== ZMO1887 Isochorismatase hydrolase, Zymomonas mobilis ==

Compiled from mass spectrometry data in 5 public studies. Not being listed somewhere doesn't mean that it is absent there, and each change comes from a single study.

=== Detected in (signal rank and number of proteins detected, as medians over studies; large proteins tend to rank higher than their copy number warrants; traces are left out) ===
  cultured cells | #900 of 1500 (5 studies, 860 to 1100)

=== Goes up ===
  100% hydrolysate vs minimal medium, in Zymomonas mobilis ZM4 cultures grown anaerobically: 2.1× (n=3)

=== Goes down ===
  minimal vs rich medium, anaerobic, growth phase, in Zymomonas mobilis ZM4 cells grown in minimal medium with glucose vs Zymomonas mobilis ZM4 cells grown in rich medium with glucose: 1.5× (n=3)